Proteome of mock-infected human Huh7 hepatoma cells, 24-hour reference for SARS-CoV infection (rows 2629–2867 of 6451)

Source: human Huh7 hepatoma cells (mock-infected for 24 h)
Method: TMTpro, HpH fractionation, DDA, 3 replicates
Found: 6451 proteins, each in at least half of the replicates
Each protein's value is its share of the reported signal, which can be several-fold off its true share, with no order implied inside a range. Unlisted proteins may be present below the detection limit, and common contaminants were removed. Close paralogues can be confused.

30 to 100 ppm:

| Gene name | Protein name |
| --- | --- |
| A1BG | Alpha-1B-glycoprotein |
| ABCB10 | ATP-binding cassette sub-family B member 10, mitochondrial |
| ACAD10 | Acyl-CoA dehydrogenase family member 10 |
| ACADS | Short-chain specific acyl-CoA dehydrogenase, mitochondrial |
| ACOT8 | Acyl-coenzyme A thioesterase 8 |
| ACOX3 | Peroxisomal acyl-coenzyme A oxidase 3 |
| ACP1 | Low molecular weight phosphotyrosine protein phosphatase |
| ACSL5 | Long-chain-fatty-acid--CoA ligase 5 |
| ACSM2B | Acyl-coenzyme A synthetase ACSM2B, mitochondrial |
| ADAM9 | Disintegrin and metalloproteinase domain-containing protein 9 |
| ANKHD1 | Ankyrin repeat and KH domain-containing protein 1 |
| APP | Amyloid-beta precursor protein |
| ARF5 | ADP-ribosylation factor 5 |
| ARHGAP17 | Rho GTPase-activating protein 17 |
| ARMC10 | Armadillo repeat-containing protein 10 |
| ARRB1 | Beta-arrestin-1 |
| ARSB | Arylsulfatase B |
| ATAD1 | Outer mitochondrial transmembrane helix translocase |
| ATP6V1H | V-type proton ATPase subunit H |
| ATP7B | Copper-transporting ATPase 2 |
| AUH | Methylglutaconyl-CoA hydratase, mitochondrial |
| B3GAT3 | Galactosylgalactosylxylosylprotein 3-beta-glucuronosyltransferase 3 |
| BAX | Apoptosis regulator BAX |
| BDH2 | Dehydrogenase/reductase SDR family member 6 |
| C11orf54 | Ester hydrolase C11orf54 |
| C9orf78 | Splicing factor C9orf78 |
| CANT1 | Soluble calcium-activated nucleotidase 1 |
| CARM1 | Histone-arginine methyltransferase CARM1 |
| CASP6 | Caspase-6 |
| CCDC134 | Coiled-coil domain-containing protein 134 |
| CCDC137 | Coiled-coil domain-containing protein 137 |
| CDK5RAP1 | Mitochondrial tRNA methylthiotransferase CDK5RAP1 |
| CEP55 | Centrosomal protein of 55 kDa |
| CHD2 | Chromodomain-helicase-DNA-binding protein 2 |
| CHD8 | Chromodomain-helicase-DNA-binding protein 8 |
| CHDH | Choline dehydrogenase, mitochondrial |
| CHMP5 | Charged multivesicular body protein 5 |
| CNOT9 | CCR4-NOT transcription complex subunit 9 |
| COA6 | Cytochrome c oxidase assembly factor 6 homolog |
| COBLL1 | Cordon-bleu protein-like 1 |
| COPG2 | Coatomer subunit gamma-2 |
| COPS5 | COP9 signalosome complex subunit 5 |
| COQ5 | 2-methoxy-6-polyprenyl-1,4-benzoquinol methylase, mitochondrial |
| COX15 | Heme A synthase COX15 |
| COX6B1 | Cytochrome c oxidase subunit 6B1 |
| CPT1A | Carnitine O-palmitoyltransferase 1, liver isoform |
| CTH | Cystathionine gamma-lyase |
| CXADR | Coxsackievirus and adenovirus receptor |
| DAZAP1 | DAZ-associated protein 1 |
| DCAF13 | DDB1- and CUL4-associated factor 13 |
| DCPS | m7GpppX diphosphatase |
| DDAH1 | N(G),N(G)-dimethylarginine dimethylaminohydrolase 1 |
| DDX19A | ATP-dependent RNA helicase DDX19A |
| DFFA | DNA fragmentation factor subunit alpha |
| DNAJC16 | DnaJ homolog subfamily C member 16 |
| DNPEP | Aspartyl aminopeptidase |
| DYNLL2 | Dynein light chain 2, cytoplasmic |
| ECSIT | Evolutionarily conserved signaling intermediate in Toll pathway, mitochondrial |
| EDEM3 | ER degradation-enhancing alpha-mannosidase-like protein 3 |
| EED | Polycomb protein EED |
| EEPD1 | Endonuclease/exonuclease/phosphatase family domain-containing protein 1 |
| EIF1 | Eukaryotic translation initiation factor 1 |
| EMG1 | Ribosomal RNA small subunit methyltransferase NEP1 |
| EPS8L3 | Epidermal growth factor receptor kinase substrate 8-like protein 3 |
| ERGIC2 | Endoplasmic reticulum-Golgi intermediate compartment protein 2 |
| ESD | S-formylglutathione hydrolase |
| EXOC2 | Exocyst complex component 2 |
| FDX1 | Adrenodoxin, mitochondrial |
| FKBP15 | FK506-binding protein 15 |
| FLRT3 | Leucine-rich repeat transmembrane protein FLRT3 |
| FRAS1 | Extracellular matrix organizing protein FRAS1 |
| FTL | Ferritin light chain |
| GCC1 | GRIP and coiled-coil domain-containing protein 1 |
| GCLC | Glutamate--cysteine ligase catalytic subunit |
| GDPD1 | Lysophospholipase D GDPD1 |
| GIPC1 | PDZ domain-containing protein GIPC1 |
| GLUL | Glutamine synthetase |
| GSTM1 | Glutathione S-transferase Mu 1 |
| GSTM3 | Glutathione S-transferase Mu 3 |
| GTF2F1 | General transcription factor IIF subunit 1 |
| H2BC20P | Putative histone H2B type 2-C |
| HAL | Histidine ammonia-lyase |
| HIP1 | Huntingtin-interacting protein 1 |
| HMBS | Porphobilinogen deaminase |
| HMOX1 | Heme oxygenase 1 |
| HNF4A | Hepatocyte nuclear factor 4-alpha |
| HNRNPLL | Heterogeneous nuclear ribonucleoprotein L-like |
| HOOK1 | Protein Hook homolog 1 |
| HSPA1L | Heat shock 70 kDa protein 1-like |
| IMPA1 | Inositol monophosphatase 1 |
| IMPDH1 | Inosine-5'-monophosphate dehydrogenase 1 |
| IRF2BP1 | Interferon regulatory factor 2-binding protein 1 |
| IRGQ | Immunity-related GTPase family Q protein |
| ISG20L2 | Interferon-stimulated 20 kDa exonuclease-like 2 |
| JAGN1 | Protein jagunal homolog 1 |
| KGD4 | Alpha-ketoglutarate dehydrogenase component 4 |
| KIAA1671 | Uncharacterized protein KIAA1671 |
| KIFBP | KIF-binding protein |
| KIN | DNA/RNA-binding protein KIN17 |
| KNSTRN | Small kinetochore-associated protein |
| KNTC1 | Kinetochore-associated protein 1 |
| KPNA1 | Importin subunit alpha-5 |
| L2HGDH | L-2-hydroxyglutarate dehydrogenase, mitochondrial |
| LAMTOR3 | Ragulator complex protein LAMTOR3 |
| LEO1 | RNA polymerase-associated protein LEO1 |
| LMF2 | Lipase maturation factor 2 |
| LNPK | Endoplasmic reticulum junction formation protein lunapark |
| LSM12 | Protein LSM12 |
| LSM7 | U6 snRNA-associated Sm-like protein LSm7 |
| MACO1 | Macoilin |
| MAN1A2 | Mannosyl-oligosaccharide 1,2-alpha-mannosidase IB |
| MAN1B1 | Endoplasmic reticulum mannosyl-oligosaccharide 1,2-alpha-mannosidase |
| MAP1A | Microtubule-associated protein 1A |
| MAP4K4 | Mitogen-activated protein kinase kinase kinase kinase 4 |
| MAPK3 | Mitogen-activated protein kinase 3 |
| MARS2 | Methionine--tRNA ligase, mitochondrial |
| MGA | MAX gene-associated protein |
| MGST3 | Glutathione S-transferase 3, mitochondrial |
| MRPL40 | Large ribosomal subunit protein mL40 |
| MRPS24 | Small ribosomal subunit protein uS3m |
| MRPS25 | Small ribosomal subunit protein mS25 |
| MRPS34 | Small ribosomal subunit protein mS34 |
| MSRB2 | Methionine-R-sulfoxide reductase B2, mitochondrial |
| MTA3 | Metastasis-associated protein MTA3 |
| MTIF2 | Translation initiation factor IF-2, mitochondrial |
| NCAPG | Condensin complex subunit 3 |
| NDUFA13 | NADH dehydrogenase [ubiquinone] 1 alpha subcomplex subunit 13 |
| NDUFB3 | NADH dehydrogenase [ubiquinone] 1 beta subcomplex subunit 3 |
| NDUFB5 | NADH dehydrogenase [ubiquinone] 1 beta subcomplex subunit 5, mitochondrial |
| NEMF | Ribosome quality control complex subunit NEMF |
| NHLRC3 | NHL repeat-containing protein 3 |
| NIPSNAP3A | Protein NipSnap homolog 3A |
| NRP1 | Neuropilin-1 |
| NT5C2 | Cytosolic purine 5'-nucleotidase |
| NUDCD1 | NudC domain-containing protein 1 |
| NUDT1 | Oxidized purine nucleoside triphosphate hydrolase |
| OPTN | Optineurin |
| ORC3 | Origin recognition complex subunit 3 |
| PDE12 | 2',5'-phosphodiesterase 12 |
| PDXK | Pyridoxal kinase |
| PEX14 | Peroxisomal membrane protein PEX14 |
| PIK3R4 | Phosphoinositide 3-kinase regulatory subunit 4 |
| PLBD1 | Phospholipase B-like 1 |
| PLK1 | Serine/threonine-protein kinase PLK1 |
| PNKP | Bifunctional polynucleotide phosphatase/kinase |
| PPIL2 | RING-type E3 ubiquitin-protein ligase PPIL2 |
| PPP4R1 | Serine/threonine-protein phosphatase 4 regulatory subunit 1 |
| PRC1 | Protein regulator of cytokinesis 1 |
| PREB | Guanine nucleotide-exchange factor SEC12 |
| PRIM1 | DNA primase small subunit |
| PRKCA | Protein kinase C alpha type |
| PRORP | Mitochondrial ribonuclease P catalytic subunit |
| PRPSAP2 | Phosphoribosyl pyrophosphate synthase-associated protein 2 |
| PSMD10 | 26S proteasome non-ATPase regulatory subunit 10 |
| PSMD9 | 26S proteasome non-ATPase regulatory subunit 9 |
| PTCD1 | Pentatricopeptide repeat-containing protein 1, mitochondrial |
| PTDSS1 | Phosphatidylserine synthase 1 |
| PTPA | Serine/threonine-protein phosphatase 2A activator |
| PVR | Poliovirus receptor |
| PXN | Paxillin |
| QRSL1 | Glutamyl-tRNA(Gln) amidotransferase subunit A, mitochondrial |
| RAB18 | Ras-related protein Rab-18 |
| RAB23 | Ras-related protein Rab-23 |
| RAB32 | Ras-related protein Rab-32 |
| RAB5A | Ras-related protein Rab-5A |
| RABGGTB | Geranylgeranyl transferase type-2 subunit beta |
| RAD18 | E3 ubiquitin-protein ligase RAD18 |
| RANBP3 | Ran-binding protein 3 |
| RBM42 | RNA-binding protein 42 |
| RBM47 | RNA-binding protein 47 |
| RBPMS | RNA-binding protein with multiple splicing |
| RCC1L | RCC1-like G exchanging factor-like protein |
| REEP6 | Receptor expression-enhancing protein 6 |
| RICTOR | Rapamycin-insensitive companion of mTOR |
| RINT1 | RAD50-interacting protein 1 |
| RNPS1 | RNA-binding protein with serine-rich domain 1 |
| RP2 | Protein XRP2 |
| RSU1 | Ras suppressor protein 1 |
| RTN4IP1 | NAD(P)H oxidoreductase RTN4IP1, mitochondrial |
| SDC4 | Syndecan-4 |
| SDCBP | Syntenin-1 |
| SEC24B | Protein transport protein Sec24B |
| SERF2 | Small EDRK-rich factor 2 |
| SFSWAP | Splicing factor, suppressor of white-apricot homolog |
| SHMT1 | Serine hydroxymethyltransferase, cytosolic |
| SLC12A4 | Solute carrier family 12 member 4 |
| SLC20A2 | Sodium-dependent phosphate transporter 2 |
| SLC25A24 | Mitochondrial adenyl nucleotide antiporter SLC25A24 |
| SLC33A1 | Acetyl-coenzyme A transporter 1 |
| SLC4A1AP | Kanadaptin |
| SNRPF | Small nuclear ribonucleoprotein F |
| SNTB2 | Beta-2-syntrophin |
| SPATS2 | Spermatogenesis-associated serine-rich protein 2 |
| SPCS3 | Signal peptidase complex subunit 3 |
| SPEN | Msx2-interacting protein |
| SPRYD4 | SPRY domain-containing protein 4 |
| SRSF10 | Serine/arginine-rich splicing factor 10 |
| SRSF11 | Serine/arginine-rich splicing factor 11 |
| SUGP1 | SURP and G-patch domain-containing protein 1 |
| TARBP2 | RISC-loading complex subunit TARBP2 |
| TBC1D8B | TBC1 domain family member 8B |
| TEX264 | Testis-expressed protein 264 |
| THNSL1 | Threonine synthase-like 1 |
| TIA1 | Cytotoxic granule associated RNA binding protein TIA1 |
| TIPRL | TIP41-like protein |
| TMA16 | Translation machinery-associated protein 16 |
| TMEM209 | Transmembrane protein 209 |
| TMEM245 | Transmembrane protein 245 |
| TMEM63A | Mechanosensitive cation channel TMEM63A |
| TMT1A | Thiol S-methyltransferase TMT1A |
| TOR1A | Torsin-1A |
| TPD52 | Tumor protein D52 |
| TPMT | Thiopurine S-methyltransferase |
| TRIM56 | E3 ubiquitin-protein ligase TRIM56 |
| TRIP11 | Thyroid receptor-interacting protein 11 |
| TRIP13 | Pachytene checkpoint protein 2 homolog |
| TRUB1 | Pseudouridylate synthase TRUB1 |
| TUBG1 | Tubulin gamma-1 chain |
| TXLNG | Gamma-taxilin |
| TXNRD2 | Thioredoxin reductase 2, mitochondrial |
| TYMS | Thymidylate synthase |
| UBE2D2 | Ubiquitin-conjugating enzyme E2 D2 |
| UBE2H | Ubiquitin-conjugating enzyme E2 H |
| UBE2Q1 | Ubiquitin-conjugating enzyme E2 Q1 |
| UBE2S | Ubiquitin-conjugating enzyme E2 S |
| UBE3C | Ubiquitin-protein ligase E3C |
| UBE4A | Ubiquitin conjugation factor E4 A |
| UQCC2 | Ubiquinol-cytochrome c reductase complex assembly factor 2 |
| USP47 | Ubiquitin carboxyl-terminal hydrolase 47 |
| UTP25 | U3 small nucleolar RNA-associated protein 25 homolog |
| VCPIP1 | Deubiquitinating protein VCPIP1 |
| VPS53 | Vacuolar protein sorting-associated protein 53 homolog |
| WAPL | Wings apart-like protein homolog |
| WDR55 | WD repeat-containing protein 55 |
| WDR70 | WD repeat-containing protein 70 |
| YBX3 | Y-box-binding protein 3 |
| ZC3H4 | Zinc finger CCCH domain-containing protein 4 |
| ZCCHC3 | Zinc finger CCHC domain-containing protein 3 |
| ZNF281 | Zinc finger protein 281 |